CL 14:0_16:1_16:1_18:1

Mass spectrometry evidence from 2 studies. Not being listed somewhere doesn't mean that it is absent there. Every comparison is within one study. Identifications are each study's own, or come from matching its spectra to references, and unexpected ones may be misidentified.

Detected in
* A549 cells (Homo sapiens)  1 study
* A549 cells (Homo sapiens with Rickettsia parkeri)  1 study
* MIA PaCa-2 cells (Homo sapiens)  1 study